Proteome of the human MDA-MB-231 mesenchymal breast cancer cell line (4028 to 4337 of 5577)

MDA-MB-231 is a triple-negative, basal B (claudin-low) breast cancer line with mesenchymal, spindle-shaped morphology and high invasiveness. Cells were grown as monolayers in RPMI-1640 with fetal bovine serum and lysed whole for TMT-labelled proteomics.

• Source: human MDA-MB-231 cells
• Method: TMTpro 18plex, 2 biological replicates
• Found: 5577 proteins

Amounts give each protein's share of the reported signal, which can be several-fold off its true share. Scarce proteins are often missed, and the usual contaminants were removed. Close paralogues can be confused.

GOLM2 (Protein GOLM2): 49 ppm; UHRF2 (E3 ubiquitin-protein ligase UHRF2): 49 ppm; TGOLN2 (Trans-Golgi network integral membrane protein 2): 49 ppm; RHOF (Rho-related GTP-binding protein RhoF): 49 ppm; CNOT2 (CCR4-NOT transcription complex subunit 2): 49 ppm; MIS18A (Protein Mis18-alpha): 49 ppm; LSM2 (U6 snRNA-associated Sm-like protein LSm2): 49 ppm; ZNF512B (Zinc finger protein 512B): 49 ppm; WDR47 (WD repeat-containing protein 47): 49 ppm; STRN3 (Striatin-3): 49 ppm; VMA22 (Vacuolar ATPase assembly protein VMA22): 49 ppm; HLCS (Biotin--protein ligase): 49 ppm; GGA2 (ADP-ribosylation factor-binding protein GGA2): 49 ppm; CIC (Protein capicua homolog): 49 ppm; INTS5 (Integrator complex subunit 5): 49 ppm; FAM89B (Leucine repeat adapter protein 25): 49 ppm; TMX4 (Thioredoxin-related transmembrane protein 4): 49 ppm; SETD1A (Histone-lysine N-methyltransferase SETD1A): 49 ppm; GGPS1 (Geranylgeranyl pyrophosphate synthase): 49 ppm; TFAP4 (Transcription factor AP-4): 49 ppm; CCDC25 (Coiled-coil domain-containing protein 25): 49 ppm; ZNF320 (Zinc finger protein 320): 49 ppm; TOP3A (DNA topoisomerase 3-alpha): 49 ppm.
ATP6V1F (V-type proton ATPase subunit F): 49 ppm; GAN (Gigaxonin): 49 ppm; FBH1 (F-box DNA helicase 1): 49 ppm; MYO5B (Unconventional myosin-Vb): 49 ppm; RPL22L1 (Ribosomal protein eL22-like): 49 ppm; HTRA2 (Serine protease HTRA2, mitochondrial): 48 ppm; MRPL14 (Large ribosomal subunit protein uL14m): 48 ppm; TFAP2C (Transcription factor AP-2 gamma): 48 ppm; CYB5B (Cytochrome b5 type B): 48 ppm; DBI (Acyl-CoA-binding protein): 48 ppm; SNX19 (Sorting nexin-19): 48 ppm; PATJ (InaD-like protein): 48 ppm; HNRNPH2 (Heterogeneous nuclear ribonucleoprotein H2): 48 ppm; CCNK (Cyclin-K): 48 ppm; BLM (RecQ-like DNA helicase BLM): 48 ppm; LAMTOR2 (Ragulator complex protein LAMTOR2): 48 ppm; SLC27A3 (Long-chain fatty acid transport protein 3): 48 ppm; NSMAF (Protein FAN): 48 ppm; UROD (Uroporphyrinogen decarboxylase): 48 ppm; SMURF2 (E3 ubiquitin-protein ligase SMURF2): 48 ppm; RMI1 (RecQ-mediated genome instability protein 1): 48 ppm; ENTPD6 (Ectonucleoside triphosphate diphosphohydrolase 6): 48 ppm; MISP (Mitotic interactor and substrate of PLK1): 48 ppm.
RPS6KA5 (Ribosomal protein S6 kinase alpha-5): 48 ppm; BUD23 (18S rRNA (guanine-N(7))-methyltransferase): 48 ppm; CKS1B (Cyclin-dependent kinases regulatory subunit 1): 48 ppm; FIGNL1 (Fidgetin-like protein 1): 48 ppm; APPL1 (DCC-interacting protein 13-alpha): 48 ppm; GLUL (Glutamine synthetase): 48 ppm; GNB1 (Guanine nucleotide-binding protein G(I)/G(S)/G(T) subunit beta-1): 48 ppm; NBEA (Neurobeachin): 48 ppm; CDH2 (Cadherin-2): 48 ppm; CSNK1E (Casein kinase I isoform epsilon): 48 ppm; LZTFL1 (Leucine zipper transcription factor-like protein 1): 48 ppm; SPRY4 (Protein sprouty homolog 4): 48 ppm; ANAPC16 (Anaphase-promoting complex subunit 16): 48 ppm; CCNB2 (G2/mitotic-specific cyclin-B2): 48 ppm; SEC11C (Signal peptidase complex catalytic subunit SEC11C): 48 ppm; ATP5IF1 (ATPase inhibitor, mitochondrial): 48 ppm; SCAF1 (Splicing factor, arginine/serine-rich 19): 48 ppm; ATG2A (Autophagy-related protein 2 homolog A): 48 ppm; TCEA3 (Transcription elongation factor A protein 3): 48 ppm; RIC8B (Chaperone Ric-8B): 47 ppm; TEAD4 (Transcriptional enhancer factor TEF-3): 47 ppm; FBXO3 (F-box only protein 3): 47 ppm; WWC3 (Protein WWC3): 47 ppm.
HARS2 (Histidine--tRNA ligase, mitochondrial): 47 ppm; CES2 (Cocaine esterase): 47 ppm; PDXP (Chronophin): 47 ppm; WLS (Protein wntless homolog): 47 ppm; AGR2 (Anterior gradient protein 2 homolog): 47 ppm; STK17B (Serine/threonine-protein kinase 17B): 47 ppm; ATP11C (Phospholipid-transporting ATPase IG): 47 ppm; CRTC1 (CREB-regulated transcription coactivator 1): 47 ppm; C9orf72 (Guanine nucleotide exchange factor C9orf72): 47 ppm; RRN3 (RNA polymerase I-specific transcription initiation factor RRN3): 47 ppm; RPUSD4 (Pseudouridylate synthase RPUSD4, mitochondrial): 47 ppm; MAEA (E3 ubiquitin-protein transferase MAEA): 47 ppm; PHF2 (Lysine-specific demethylase PHF2): 47 ppm; MRPL18 (Large ribosomal subunit protein uL18m): 47 ppm; NDUFS5 (NADH dehydrogenase [ubiquinone] iron-sulfur protein 5): 47 ppm; DENND4B (DENN domain-containing protein 4B): 47 ppm; GABPA (GA-binding protein alpha chain): 47 ppm; ABCA2 (ATP-binding cassette sub-family A member 2): 47 ppm; SLC29A1 (Equilibrative nucleoside transporter 1): 47 ppm; OSBPL1A (Oxysterol-binding protein-related protein 1): 47 ppm; SPG11 (Spatacsin): 47 ppm; EEF2K (Eukaryotic elongation factor 2 kinase): 47 ppm; AREL1 (Apoptosis-resistant E3 ubiquitin protein ligase 1): 47 ppm.
MAN2B2 (Epididymis-specific alpha-mannosidase): 47 ppm; SH2D4A (SH2 domain-containing protein 4A): 47 ppm; ADD3 (Gamma-adducin): 47 ppm; CCDC51 (Mitochondrial potassium channel): 47 ppm; NAXD (ATP-dependent (S)-NAD(P)H-hydrate dehydratase): 47 ppm; SMARCB1 (SWI/SNF-related matrix-associated actin-dependent regulator of chromatin subfamily B member 1): 47 ppm; MGAT1 (Alpha-1,3-mannosyl-glycoprotein 2-beta-N-acetylglucosaminyltransferase): 47 ppm; SYVN1 (E3 ubiquitin-protein ligase synoviolin): 47 ppm; KGD4 (Alpha-ketoglutarate dehydrogenase component 4): 47 ppm; MIX23 (Protein MIX23): 47 ppm; PEX5 (Peroxisomal targeting signal 1 receptor): 47 ppm; ATP11B (Phospholipid-transporting ATPase IF): 47 ppm; TRIM3 (Tripartite motif-containing protein 3): 47 ppm; WDR54 (WD repeat-containing protein 54): 47 ppm; STRN (Striatin): 47 ppm; CD82 (CD82 antigen): 47 ppm; NDUFB10 (NADH dehydrogenase [ubiquinone] 1 beta subcomplex subunit 10): 47 ppm; POGK (Pogo transposable element with KRAB domain): 47 ppm; TBC1D14 (TBC1 domain family member 14): 47 ppm; KCTD3 (BTB/POZ domain-containing protein KCTD3): 47 ppm; CRBN (Protein cereblon): 47 ppm; CSNK1G1 (Casein kinase I isoform gamma-1): 47 ppm; AMBRA1 (Activating molecule in BECN1-regulated autophagy protein 1): 47 ppm.
FOXK2 (Forkhead box protein K2): 47 ppm; SLC25A30 (Kidney mitochondrial carrier protein 1): 47 ppm; SLC12A7 (Solute carrier family 12 member 7): 47 ppm; AKR7A2 (Aflatoxin B1 aldehyde reductase member 2): 46 ppm; APOO (MICOS complex subunit MIC26): 46 ppm; MRPS11 (Small ribosomal subunit protein uS11m): 46 ppm; MRPL27 (Large ribosomal subunit protein bL27m): 46 ppm; NT5C (5'(3')-deoxyribonucleotidase, cytosolic type): 46 ppm; COMMD9 (COMM domain-containing protein 9): 46 ppm; PIEZO1 (Piezo-type mechanosensitive ion channel component 1): 46 ppm; ARL6IP5 (PRA1 family protein 3): 46 ppm; TRAPPC1 (Trafficking protein particle complex subunit 1): 46 ppm; FIS1 (Mitochondrial fission 1 protein): 46 ppm; APOBEC3B (DNA dC->dU-editing enzyme APOBEC-3B): 46 ppm; CNNM3 (Metal transporter CNNM3): 46 ppm; FERMT1 (Fermitin family homolog 1): 46 ppm; FEZ2 (Fasciculation and elongation protein zeta-2): 46 ppm; DNASE2 (Deoxyribonuclease-2-alpha): 46 ppm; TSPYL1 (Testis-specific Y-encoded-like protein 1): 46 ppm; CHAF1A (Chromatin assembly factor 1 subunit A): 46 ppm; TAF5 (Transcription initiation factor TFIID subunit 5): 46 ppm; DPH5 (Diphthine methyl ester synthase): 46 ppm; PSTPIP2 (Proline-serine-threonine phosphatase-interacting protein 2): 46 ppm.
PDCL (Phosducin-like protein): 46 ppm; AGRN (Agrin): 46 ppm; ADAM15 (Disintegrin and metalloproteinase domain-containing protein 15): 46 ppm; DENND4C (DENN domain-containing protein 4C): 46 ppm; VPS37B (Vacuolar protein sorting-associated protein 37B): 46 ppm; MRPL53 (Large ribosomal subunit protein mL53): 46 ppm; STXBP4 (Syntaxin-binding protein 4): 46 ppm; NT5DC3 (5'-nucleotidase domain-containing protein 3): 46 ppm; TRIM65 (E3 ubiquitin-protein ligase TRIM65): 46 ppm; ZFYVE16 (Zinc finger FYVE domain-containing protein 16): 46 ppm; RGS3 (Regulator of G-protein signaling 3): 46 ppm; CLIP2 (CAP-Gly domain-containing linker protein 2): 46 ppm; CYB5A (Cytochrome b5): 46 ppm; YJU2 (Splicing factor YJU2): 46 ppm; SLC27A6 (Long-chain fatty acid transport protein 6): 46 ppm; RAB27B (Ras-related protein Rab-27B): 46 ppm; TARDBP (TAR DNA-binding protein 43): 46 ppm; MET (Hepatocyte growth factor receptor): 46 ppm; SLC25A4 (ADP/ATP translocase 1): 46 ppm; ATL2 (Atlastin-2): 46 ppm; DHRS3 (Short-chain dehydrogenase/reductase 3): 46 ppm; CDAN1 (Codanin-1): 45 ppm; DERL1 (Derlin-1): 45 ppm.
DDAH2 (Putative hydrolase DDAH2): 45 ppm; WDR81 (WD repeat-containing protein 81): 45 ppm; MAPKAP1 (Target of rapamycin complex 2 subunit MAPKAP1): 45 ppm; DPP7 (Dipeptidyl peptidase 2): 45 ppm; COA7 (Cytochrome c oxidase assembly factor 7): 45 ppm; RAB9A (Ras-related protein Rab-9A): 45 ppm; TRMT2A (tRNA (uracil-5-)-methyltransferase homolog A): 45 ppm; TRIM26 (Tripartite motif-containing protein 26): 45 ppm; PTPMT1 (Phosphatidylglycerophosphatase and protein-tyrosine phosphatase 1): 45 ppm; MLYCD (Malonyl-CoA decarboxylase, mitochondrial): 45 ppm; ANKRD50 (Ankyrin repeat domain-containing protein 50): 45 ppm; JAK1 (Tyrosine-protein kinase JAK1): 45 ppm; ZRANB2 (Zinc finger Ran-binding domain-containing protein 2): 45 ppm; LMCD1 (LIM and cysteine-rich domains protein 1): 45 ppm; OBSL1 (Obscurin-like protein 1): 45 ppm; ACY1 (Aminoacylase-1): 45 ppm; POLR2M (DNA-directed RNA polymerase II subunit GRINL1A, isoforms 4/5): 45 ppm; MRPS18B (Small ribosomal subunit protein mS40): 45 ppm; AP5S1 (AP-5 complex subunit sigma-1): 45 ppm; C5orf24 (UPF0461 protein C5orf24): 45 ppm; TCEAL5 (Transcription elongation factor A protein-like 5): 45 ppm; ERGIC2 (Endoplasmic reticulum-Golgi intermediate compartment protein 2): 45 ppm; KIFC1 (Kinesin-like protein KIFC1): 45 ppm.
MAPKAPK3 (MAP kinase-activated protein kinase 3): 45 ppm; POLR2D (DNA-directed RNA polymerase II subunit RPB4): 45 ppm; COX15 (Heme A synthase COX15): 45 ppm; NDUFA2 (NADH dehydrogenase [ubiquinone] 1 alpha subcomplex subunit 2): 45 ppm; DNAJC17 (DnaJ homolog subfamily C member 17): 45 ppm; TSPYL5 (Testis-specific Y-encoded-like protein 5): 45 ppm; TMEM147 (BOS complex subunit TMEM147): 45 ppm; SCO1 (Protein SCO1 homolog, mitochondrial): 45 ppm; ATP5ME (ATP synthase F(0) complex subunit e, mitochondrial): 45 ppm; MRPS26 (Small ribosomal subunit protein mS26): 45 ppm; UBE2V2 (Ubiquitin-conjugating enzyme E2 variant 2): 45 ppm; TPRKB (EKC/KEOPS complex subunit TPRKB): 45 ppm; NDUFA7 (NADH dehydrogenase [ubiquinone] 1 alpha subcomplex subunit 7): 45 ppm; PI4KB (Phosphatidylinositol 4-kinase beta): 45 ppm; NUBP2 (Cytosolic Fe-S cluster assembly factor NUBP2): 45 ppm; CASC3 (Protein CASC3): 45 ppm; EIF2AK4 (eIF-2-alpha kinase GCN2): 45 ppm; HPSE (Heparanase): 45 ppm; EMC3 (ER membrane protein complex subunit 3): 45 ppm; NCKIPSD (NCK-interacting protein with SH3 domain): 45 ppm; CAMK2G (Calcium/calmodulin-dependent protein kinase type II subunit gamma): 45 ppm; PTPN13 (Tyrosine-protein phosphatase non-receptor type 13): 45 ppm; ZFPL1 (Zinc finger protein-like 1): 44 ppm.
JADE2 (E3 ubiquitin-protein ligase Jade-2): 44 ppm; TIMM8A (Mitochondrial import inner membrane translocase subunit Tim8 A): 44 ppm; SPRYD4 (SPRY domain-containing protein 4): 44 ppm; BCKDK (Branched-chain alpha-ketoacid dehydrogenase kinase): 44 ppm; ANKZF1 (tRNA endonuclease ANKZF1): 44 ppm; AAK1 (AP2-associated protein kinase 1): 44 ppm; LRWD1 (Leucine-rich repeat and WD repeat-containing protein 1): 44 ppm; ABHD11 (sn-1-specific diacylglycerol lipase ABHD11): 44 ppm; MAP7 (Ensconsin): 44 ppm; TP53BP2 (Apoptosis-stimulating of p53 protein 2): 44 ppm; HAGH (Hydroxyacylglutathione hydrolase, mitochondrial): 44 ppm; URI1 (Unconventional prefoldin RPB5 interactor 1): 44 ppm; CXorf38 (Uncharacterized protein CXorf38): 44 ppm; LRSAM1 (E3 ubiquitin-protein ligase LRSAM1): 44 ppm; WBP2 (WW domain-binding protein 2): 44 ppm; ZC3HAV1L (Zinc finger CCCH-type antiviral protein 1-like): 44 ppm; MAN1A2 (Mannosyl-oligosaccharide 1,2-alpha-mannosidase IB): 44 ppm; HNMT (Histamine N-methyltransferase): 44 ppm; FSAF1 (40S small subunit processome assembly factor 1): 44 ppm; TEP1 (Telomerase protein component 1): 44 ppm; NDUFAB1 (Acyl carrier protein, mitochondrial): 44 ppm; GALM (Galactose mutarotase): 44 ppm; PUM2 (Pumilio homolog 2): 44 ppm.
OSBPL10 (Oxysterol-binding protein-related protein 10): 44 ppm; HIRA (Protein HIRA): 44 ppm; WASF1 (Actin-binding protein WASF1): 44 ppm; GPR108 (Protein GPR108): 44 ppm; POLR2H (DNA-directed RNA polymerases I, II, and III subunit RPABC3): 44 ppm; PCTP (Phosphatidylcholine transfer protein): 44 ppm; TTC39A (Tetratricopeptide repeat protein 39A): 44 ppm; TRAPPC2B (Trafficking protein particle complex subunit 2B): 44 ppm; CHD6 (Chromodomain-helicase-DNA-binding protein 6): 44 ppm; COQ3 (Ubiquinone biosynthesis O-methyltransferase, mitochondrial): 44 ppm; MRTFB (Myocardin-related transcription factor B): 44 ppm; RALGPS2 (Ras-specific guanine nucleotide-releasing factor RalGPS2): 44 ppm; ZMAT2 (Zinc finger matrin-type protein 2): 44 ppm; KATNB1 (Katanin p80 WD40 repeat-containing subunit B1): 44 ppm; POMP (Proteasome maturation protein): 44 ppm; GANC (Neutral alpha-glucosidase C): 43 ppm; KCNAB2 (Voltage-gated potassium channel subunit beta-2): 43 ppm; FRMD6 (FERM domain-containing protein 6): 43 ppm; PBXIP1 (Pre-B-cell leukemia transcription factor-interacting protein 1): 43 ppm; PTPN21 (Tyrosine-protein phosphatase non-receptor type 21): 43 ppm; PPP2CA (Serine/threonine-protein phosphatase 2A catalytic subunit alpha isoform): 43 ppm; BRCC3 (Lys-63-specific deubiquitinase BRCC36): 43 ppm; CD81 (CD81 antigen): 43 ppm.
TRPC4AP (Short transient receptor potential channel 4-associated protein): 43 ppm; EIF4ENIF1 (Eukaryotic translation initiation factor 4E transporter): 43 ppm; IRF6 (Interferon regulatory factor 6): 43 ppm; AKT1 (RAC-alpha serine/threonine-protein kinase): 43 ppm; MBNL2 (Muscleblind-like protein 2): 43 ppm; PXMP2 (Peroxisomal membrane protein 2): 43 ppm; DIPK2A (Divergent protein kinase domain 2A): 43 ppm; RAB5B (Ras-related protein Rab-5B): 43 ppm; NDUFA10 (NADH dehydrogenase [ubiquinone] 1 alpha subcomplex subunit 10, mitochondrial): 43 ppm; MPV17L2 (Mpv17-like protein 2): 43 ppm; IMP4 (U3 small nucleolar ribonucleoprotein protein IMP4): 43 ppm; MIB1 (E3 ubiquitin-protein ligase MIB1): 43 ppm; ITGB5 (Integrin beta-5): 43 ppm; RBM15B (Putative RNA-binding protein 15B): 43 ppm; C1GALT1 (Glycoprotein-N-acetylgalactosamine 3-beta-galactosyltransferase 1): 43 ppm; SURF2 (Surfeit locus protein 2): 43 ppm; LPCAT2 (Lysophosphatidylcholine acyltransferase 2): 43 ppm; CLCN7 (H(+)/Cl(-) exchange transporter 7): 43 ppm; MRPL43 (Large ribosomal subunit protein mL43): 43 ppm; AKT2 (RAC-beta serine/threonine-protein kinase): 43 ppm; NDUFA12 (NADH dehydrogenase [ubiquinone] 1 alpha subcomplex subunit 12): 43 ppm; APPL2 (DCC-interacting protein 13-beta): 43 ppm; SNAP23 (Synaptosomal-associated protein 23): 43 ppm.
EPG5 (Ectopic P granules protein 5 homolog): 43 ppm; NAA20 (N-alpha-acetyltransferase 20): 43 ppm; UQCC2 (Ubiquinol-cytochrome c reductase complex assembly factor 2): 43 ppm; ZDHHC13 (Palmitoyltransferase ZDHHC13): 43 ppm; PRDM10 (PR domain zinc finger protein 10): 43 ppm; KNOP1 (Lysine-rich nucleolar protein 1): 43 ppm; CHCHD3 (MICOS complex subunit MIC19): 43 ppm; PTPRU (Receptor-type tyrosine-protein phosphatase U): 43 ppm; KHDRBS3 (KH domain-containing, RNA-binding, signal transduction-associated protein 3): 43 ppm; UBQLN2 (Ubiquilin-2): 43 ppm; TMEM11 (Transmembrane protein 11, mitochondrial): 43 ppm; OMA1 (Metalloendopeptidase OMA1, mitochondrial): 43 ppm; ACADSB (Short/branched chain specific acyl-CoA dehydrogenase, mitochondrial): 42 ppm; LRATD2 (Protein LRATD2): 42 ppm; TXNDC15 (Thioredoxin domain-containing protein 15): 42 ppm; MLXIP (MLX-interacting protein): 42 ppm; SEPTIN8 (Septin-8): 42 ppm; PAM16 (Mitochondrial import inner membrane translocase subunit TIM16): 42 ppm; ATAD3B (ATPase family AAA domain-containing protein 3B): 42 ppm; CENPE (Centromere-associated protein E): 42 ppm; ABCD4 (Lysosomal cobalamin transporter ABCD4): 42 ppm; GTF2A1 (Transcription initiation factor IIA subunit 1): 42 ppm; FBLIM1 (Filamin-binding LIM protein 1): 42 ppm.
DPY30 (Protein dpy-30 homolog): 42 ppm; ARPP19 (cAMP-regulated phosphoprotein 19): 42 ppm; ARAP3 (Arf-GAP with Rho-GAP domain, ANK repeat and PH domain-containing protein 3): 42 ppm; UBE2Q1 (Ubiquitin-conjugating enzyme E2 Q1): 42 ppm; TUSC3 (Dolichyl-diphosphooligosaccharide--protein glycosyltransferase subunit TUSC3): 42 ppm; DYNLT1 (Dynein light chain Tctex-type 1): 42 ppm; CBR4 (3-oxoacyl-[acyl-carrier-protein] reductase): 42 ppm; TOM1L1 (TOM1-like protein 1): 42 ppm; DENND4A (C-myc promoter-binding protein): 42 ppm; STYX (Serine/threonine/tyrosine-interacting protein): 42 ppm; ATOX1 (Copper transport protein ATOX1): 42 ppm.